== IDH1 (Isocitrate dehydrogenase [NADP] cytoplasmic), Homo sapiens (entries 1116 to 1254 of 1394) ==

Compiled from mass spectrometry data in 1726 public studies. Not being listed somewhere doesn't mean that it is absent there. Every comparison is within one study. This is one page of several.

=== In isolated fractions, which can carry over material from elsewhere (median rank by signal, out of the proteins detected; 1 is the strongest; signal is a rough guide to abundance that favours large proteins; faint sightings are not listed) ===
• NB-EBC1 cells, plasma membrane  no. 1100 of 5000 (1 study)
• HEK293T cells, microsomes  no. 1300 of 6400 (1 study)
• NGP cells, plasma membrane  no. 1300 of 5500 (1 study)
• neuroblastoma xenograft, plasma membrane  no. 1200 of 4400 (1 study)
• LAPC-4 cells, extracellular vesicles  no. 1400 of 5600 (1 study)
• hippocampus, lysis buffer extract  no. 1300 of 4300 (1 study)
• NBL-S cells, plasma membrane  no. 1400 of 4800 (1 study)

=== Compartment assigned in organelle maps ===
• cytosol  U2OS cells, Flp-In 293 cells, HFFF2 cells, HEK293 cells, SGBS adipocytes, SGBS preadipocytes, THP-1 cells, iNeurons, HaCaT cells, CFBE41o- cells, A549 cells
• cytoplasm  MRC-5 cells, fibroblasts, liver, HCT116 cells

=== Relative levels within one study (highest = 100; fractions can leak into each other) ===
• prostate cancer cell lines 100, liver cancer cell lines 70, large intestine cancer cell lines 55, stomach cancer cell lines 44, down to upper aerodigestive tract cancer cell lines 20
• HCC70 cells 100, HCC1937 cells 57, HCC1187 cells 53, MCF7 cells 51, down to BT-549 cells 29
• BT-20 cells 100, HCC1419 cells 83, MCF7 cells 71, HCC38 cells 61, down to T47D cells 40
• HCC1937 cells 100, MDA-MB-468 cells 81, MDA-MB-453 cells 78, SUM185PE cells 59, down to BT-549 cells 45
• hepatocytes 100, Kupffer cells 11, liver sinusoidal endothelial cells 8, hepatic stellate cells 5
• induced pluripotent stem cells 100, embryoid bodies 62, foreskin fibroblasts 38
• induced pluripotent stem cells 100, HT-29 cells 33, RKO cells 15
• embryonic stem cells 100, embryoid bodies 64, foreskin fibroblasts 42
• embryonic stem cells 100, embryoid bodies 62, foreskin fibroblasts 38
• A-498 cells 100, ACHN cells 55, Caki-2 cells 50, ECRF24 cells 13, down to Caki-1 cells 8
• BT-20 cells 100, HCC1937 cells 31, MDA-MB-415 cells 20, MCF7 cells 12, down to T47D cells 8
• PL-21 cells 100, Mono-Mac-6 cells 99, MM6 cells 82, OCI-AML3 cells 75, down to HL-60 cells 14
• SH-4 cells 100, G-361 cells 94, SK-MEL-1 cells 57, SK-MEL-3 cells 50, down to RPMI-7951 cells 22
• LC4-1 cells 100, Kasumi-9 cells 89, P30-OHKUBO cells 86, MHH-CALL-2 cells 63, down to KARPAS-45 cells 23
• COR-L24 cells 100, TT cells 98, SU.86.86 cells 44, KYSE-270 cells 36
• AsPC-1 cells 100, Hs 766T cells 64, PL45 cells 44, MIA PaCa-2 cells 25
• NUGC cells 100, MKN cells 39, HFE cells 7
• fractions of trophectoderm stem cells: extracellular vesicles 100, whole 58, nanovesicles 32
• CAL-33 cells 100, SK-N-AS cells 62, HEK293T cells 38, Jurkat cells 31
• adipocytes 100, white adipose tissue 44, stromal vascular fraction 10
• U2OS cells 100, RPE1 cells 89, HCT116 cells 67, HEK293T cells 47
• PLC/PRF/5 cells 100, Huh7 cells 96, HepG2 cells 85, HuH-1 cells 75, down to HLE cells 7
• NCI-H2030 cells 100, MCF7 cells 75, A431 cells 70, SK-MEL-2 cells 64, down to Jurkat cells 25
• AsPC-1 cells 100, SW1990 cells 61, HPAC cells 55, PANC-1 cells 50, down to MIA PaCa-2 cells 21
• HepG2 cells 100, LNCaP cells 52, GAMG cells 32, A549 cells 29, down to K562 cells 9
• PLC/PRF/5 cells 100, Huh7 cells 96, HepG2 cells 85, HuH-1 cells 75, down to PH5CM-LTb1 cells 6
• NCI-H1437 cells culture medium 100, NCI-H1975 cells culture medium 47, NCI-H23 cells culture medium 17
• astrocytes membranes 100, GIN8 cells membranes 96, GIN28 cells membranes 47, GIN31 cells membranes 46
• IGROV1 cells 100, NIH:OVCAR-3 cells 71, CaOV3 cells 62, A2780 cells 53, down to ES-2 cells 22
• gastric tumor tissue 100, gastric tumor stroma 39, gastric tumor tissue immune cells 23
• fractions of neural stem cells: cytosol 100, whole 90, nucleus 17
• MOLM-16 cells 100, NOMO-1 cells 79, K562 cells 43
• fractions of HEK293T cells: REEP5-positive ER membrane vesicles 100, whole 35, microsomes 33
• fractions of MDA-MB-231 cells: large extracellular vesicles 100, small extracellular vesicles 44, blebbisomes 38, motile vesicles 36

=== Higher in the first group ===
• human 1BR3-hTERT immortalized fibroblasts; 6 Gy irradiation (48 h) vs untreated, in PBRM1 knockout cells: 1.4x (n=2)
• human 22Rv1 prostate cancer cells; PeS-9 (4 µM, 48 h) vs DMSO vehicle: 1.8x (n=3)
• human 22Rv1 prostate cancer cells vs human RWPE-1 benign prostate epithelial cells; 22Rv1 prostate cancer cells vs benign RWPE-1 cells, both in MEM: 4.5x (n=3)
• human A431 epidermoid carcinoma cells; gefitinib (48 h) vs untreated, both with control siRNA: 1.5x (n=3)
• human A431 epidermoid carcinoma cells; gefitinib (48 h) vs untreated, both with BCL6 siRNA: 1.5x (n=3)
• adrenal gland tissue from children; adrenocortical tumour vs normal adrenal tissue: 1.6x (n=32)
• human BE(2)-C MYCN-amplified neuroblastoma cells; MitoQ vs untreated: 1.5x (n=3)
• large extracellular vesicles isolated from blood plasma of healthy adults; 7 days storage vs immediate processing, citrate tube: 3.9x (n=3)
• high-abundance-protein-depleted serum from adult humans; COVID-19 patients vs healthy controls: 1.3x (n=7)
• serum of patients undergoing elective major surgery; end of surgery vs before surgery: 1.9x (n=20)
• brain tissue from human donors; c9+FTLD-TDP vs healthy control: 1.6x (n=10)
• human BT474 breast cancer cells; 20 µM E2 vs untreated: 1.8x (n=4)
• human Calu-3 cells; SARS-CoV-2 infection (24 h) vs mock: 1.9x (n=3)
• engineered cardiac microtissues from human embryonic stem cell-derived cardiomyocytes and fibroblasts; hESC-macrophage engraftment vs no macrophages, day 3: 2.2x (n=7)
• human cerebral organoids derived from stem cells; day 43 vs day 0 of differentiation: 1.3x (n=4)
• human cerebral organoids derived from stem cells; day 70 vs day 0 of differentiation: 1.7x (n=4)
• human cerebral organoids derived from stem cells; day 120 vs day 0 of differentiation: 1.7x (n=4)
• differentiated epithelial cells of human colon organoids grown in vitro vs stem cells of human colon organoids grown in vitro; differentiated cells vs stem cells: 1.6x (n=3)
• primary human coronary artery endothelial cells cultured for 7 days; 1% O2 vs 20% O2 for 7 days: 1.7x (n=5)
• human CRL-1620 brain cancer cells; Plasmax vs EMEM culture medium: 1.8x (n=3)
• normal human dermal fibroblasts cultured in vitro; conversion into adipocyte-like cells vs non-converted fibroblasts: 2x (n=6)
• adipocytes differentiated in culture from stromal vascular fraction cells of human subcutaneous adipose tissue; rosiglitazone vs solvent control: 4.8x (n=7)
• conditioned medium of human DiFi colorectal cancer cells; 3D bioreactor vs 2D plate culture, exomeres: 3.1x (n=3)
• conditioned medium of human DiFi colorectal cancer cells; 3D bioreactor vs 2D plate culture, supermeres: 2.2x (n=3)
• esophageal biopsies from humans; Barrett's esophagus vs normal esophagus: 2.5x (n=5)
• microdissected parenchymal regions of pancreas from pancreatic ductal adenocarcinoma patients; neoplastic parenchyma vs histologically healthy acinar parenchyma: 2x (n=9)
• secretome of human fallopian tube secretory epithelial cells expanded in culture from tubal tissue; 5 µM clomiphene citrate (24 h) vs untreated: 1.6x (n=3)
• frontal cortex tissue homogenates from human donors; cerebral amyloid angiopathy vs non-demented controls (Braak 0-3): 1.5x (n=5)
• patient-derived GNS166 glioma stem cells cultured as adherent neural stem cell cultures; 5 µM FRB44 vs untreated: 1.7x (n=4)
• patient-derived GNS166 glioma stem cells cultured as adherent neural stem cell cultures; 5 µM FRB56 vs untreated: 1.7x (n=4)
• human Hap1 cells; chloroquine vs untreated: 1.3x (n=2)
• human Hap1 cells; chloroquine vs untreated, both DDI2 knockout: 1.6x (n=2)
• human HCT116 colorectal cancer cells; miR-195-5p mimic vs negative control mimic: 1.5x (n=3)
• human HCT116 colorectal cancer cells; miR-497-5p mimic vs negative control mimic: 1.6x (n=3)
• human HCT116 colorectal cancer cells; CSC-enriched spheroids in serum-free 3D culture vs adherent parental cells in serum-containing medium: 2.3x (n=3)
• human HEK293 cells; MRPS31 knockout vs wild type: 1.6x (n=4)
• human HEK293 Flp-In T-REx cells; ATP5MG-tFT expression vs no fusion protein: 1.7x (n=4)
• human HEK293 Flp-In T-REx cells; ATP5MG-tFT vs ILE-Deg-tFT expression: 1.9x (n=4)
• extracellular vesicles from human HEK-293T cells; TSPAN2 overexpression vs CD63 overexpression: 1.7x (n=3)
• human HEK293T cells; MG132 vs DMSO in cysteine-free medium: 1.6x (n=4)
• lysosomes purified from human HEK293T cells; LYSET knockout vs wild type: 1.6x (n=3)
• CD34-positive hematopoietic stem cells from mobilized peripheral blood of healthy donors, expanded in vitro; 14 days on 3D PDMS scaffolds vs day 0: 1.6x (n=4)
• human induced pluripotent stem cells undergoing hepatogenic differentiation; day 12 of HC3X differentiation vs day 0 undifferentiated: 2.2x (n=4)
• human induced pluripotent stem cells undergoing hepatogenic differentiation; day 20 of HC3X differentiation vs day 0 undifferentiated: 2.1x (n=4)
• human HL-60 acute myeloid leukemia cells; venetoclax-azacitidine resistant subline vs parental: 1.6x (n=4)
• human HL-60 cells; ATRA (10 µM, 72 h) vs no ATRA, wild type: 2.5x (n=2)
• human Huh7 cells; 10 µM DUBTAC A1 (48 h) vs DMSO: 1.6x (n=3)
• human imBMEP-A immortalized bone marrow erythroid progenitor cells; day 7 vs day 0 of differentiation: 2.7x (n=8)
• proliferative early-passage human IMR90 lung fibroblasts; serum starvation (0.01% FBS, 1 day) vs complete medium: 2.9x (n=3)
• induced hepatocytes differentiated from human iPSCs in culture vs human induced pluripotent stem cells; induced hepatocytes vs iPSCs, both control: 2.2x (n=5)
• human induced pluripotent stem cells 201B7 vs human dermal fibroblasts HDF1388 in culture; iPSC 201B7 vs parental dermal fibroblasts: 1.6x (n=3)
• human KOLF2.1J iPSCs differentiated into neurons in culture; day 7 of neuronal differentiation vs undifferentiated iPSCs: 1.5x (n=5)
• human KOLF2.1J iPSCs differentiated into neurons in culture; day 14 of neuronal differentiation vs undifferentiated iPSCs: 2x (n=5)
• human KOLF2.1J iPSCs differentiated into neurons in culture; day 21 of neuronal differentiation vs undifferentiated iPSCs: 2.1x (n=5)
• human KOLF2.1J iPSCs differentiated into neurons in culture; day 28 of neuronal differentiation vs undifferentiated iPSCs: 1.9x (n=5)
• human Ff-I01 iPSCs differentiated into hepatocyte-like cells in 2D culture; day 4 of differentiation vs day 0 iPSCs: 2x (n=2)
• human Ff-I01 iPSCs differentiated into hepatocyte-like cells in 2D culture; day 21 of differentiation vs day 0 iPSCs: 1.4x (n=3)
• human jejunal enteroids derived from adult stem cells; basal-out suspension culture vs Matrigel culture, both in differentiation medium for 6 days: 1.7x (n=4)
• human jejunal enteroids derived from adult stem cells; apical-out suspension culture vs Matrigel culture, both in differentiation medium for 6 days: 3.2x (n=4)
• lysosomes isolated by Lyso-IP from human K562 CRISPRi cells (total lysosomal extract); ATP6V1E1 knockdown vs non-targeting control: 2.1x (n=3)
• human imatinib-resistant ImR K562 cells transduced with shRNA; LIN28A shRNA knockdown vs scrambled shRNA: 1.4x (n=3)
• human KGN granulosa tumor cells; 50 µM forskolin (24 h) vs ethanol solvent control: 1.6x (n=3)
• fresh-frozen tumour tissue from patients with liver or bile duct cancers; hepatocellular carcinoma vs intrahepatic cholangiocarcinoma on normal liver: 3.4x (n=6)
• human LNCaP prostate cancer cells grown as 3D organoids in matrix; apalutamide-resistant vs parental: 1.6x (n=4)
• human LNCaP prostate cancer cells vs human RWPE-1 benign prostate epithelial cells; LNCaP prostate cancer cells vs benign RWPE-1 cells, both in MEM: 3.6x (n=3)
• human LUHMES cells differentiated towards neurons in culture; day 15 of differentiation vs day 0, wild type: 4.2x (n=3)
• human MCF7 breast cancer cells; long-term estrogen-deprived (LTED) cells in their own estrogen-free medium vs parental cells in normal medium: 1.9x (n=3)
• human MCF7 breast cancer cells; long-term estrogen deprivation vs parental regular medium: 2x (n=3)
• human MDA-MB-231 breast cancer cells; CD44 siRNA knockdown vs control: 1.3x (n=3)
• human MDA-MB-231 breast cancer cells; palbociclib (7 days) vs DMSO, in serum-containing medium: 2.1x (n=2)
• human MDA-MB-231 breast cancer cells; palbociclib (7 days) vs DMSO, serum-free medium for the last 24 h: 1.7x (n=3)
• serum-free culture medium of human MDA-MB-231 breast cancer cells; palbociclib (7 days) vs DMSO: 1.5x (n=3)
• human MDA-MB-231 breast cancer cells; 500 nM HSND80 (24 h) vs DMSO: 1.6x (n=4)
• human MDA-MB-231 triple-negative breast cancer cells; radioresistant vs parental (radiosensitive): 2.1x (n=3)
• extracellular vesicles secreted by human MOLM-14 acute myeloid leukemia cells; 100 nM crenolanib vs DMSO control: 1.3x (n=3)
• extracellular vesicles secreted by human MOLM-14 acute myeloid leukemia cells; 10 nM crenolanib plus 50 nM HPI-1 vs DMSO control: 1.3x (n=3)
• primary human monocyte-derived macrophages differentiated in vitro from blood CD14+ monocytes; M2c (M-CSF, then IL-10) vs M1 (GM-CSF, then LPS and IFN-γ): 2.7x (n=4)
• primary human myotubes differentiated in culture from skeletal muscle myoblasts in serum-free medium; day 10 vs day 1 of differentiation, without IGF1: 1.7x (n=4)
• primary human myotubes differentiated in culture from skeletal muscle myoblasts in serum-free medium; day 10 vs day 1 of differentiation, with IGF1: 1.5x (n=4)
• iPSC-derived neural stem cells from human donors; 3D neurosphere culture vs 2D monolayer culture: 1.7x (n=5)
• human OMM2.5 uveal melanoma cells expressing Cas9 with a doxycycline-inducible CDS2 sgRNA; doxycycline-induced CDS2 knockout vs DMSO vehicle: 1.4x (n=3)
• human PANC-1 pancreatic cancer cells; RMC-7977 (168 h) vs DMSO: 1.8x (n=3)
• human pancreatic ductal adenocarcinoma cells; sotorasib plus JWJ-01-306 vs sotorasib alone (3 days): 1.6x (n=3)
• human pancreatic ductal adenocarcinoma cells; JWJ-01-306 (5 days) vs DMSO: 1.8x (n=3)
• human pancreatic ductal adenocarcinoma cells; sotorasib plus JWJ-01-306 vs sotorasib alone (5 days): 2x (n=3)
• pancreatic cells differentiated in vitro from human embryonic stem cell line HUES8; day 59 duct-like organoids vs day 13 pancreatic progenitors: 1.4x (n=3)
• human PaTu-8902 pancreatic cancer cells; 5 uM brequinar (7 days) vs DMSO: 1.6x (n=3)
• human PaTu-8988T pancreatic cancer cells; 5 uM brequinar (24 h) vs DMSO: 1.3x (n=3)
• human RC-K8 lymphoma cell clones; ZNF217 knockout vs wild type: 2.1x (n=4)
• human RD-ES Ewing sarcoma cells with doxycycline-inducible EWSR1-FLI1 shRNA; doxycycline-induced EWSR1-FLI1 knockdown vs untreated: 2x (n=3)
• human ReNcell neural stem cells differentiated into neurons; day 8 vs day 0 of neuronal induction, 2D culture: 1.9x (n=2)
• human ReNcell neural stem cells differentiated into neurons; day 18 vs day 0 of neuronal induction, 2D culture: 2.6x (n=2)
• human ReNcell neural stem cells differentiated into neurons; day 18 vs day 0 of neuronal induction, 3D culture: 1.3x (n=2)
• human RPE1 cells arrested in G1 with palbociclib; palbociclib alone (enlarged) vs palbociclib plus Torin1 for 6 days: 1.5x (n=3)
• human SH-SY5Y neuroblastoma cells; retinoic acid (7 days) vs vehicle: 1.5x (n=3)
• human SH-SY5Y neuroblastoma cells; differentiated vs undifferentiated, wild type: 1.7x (n=3)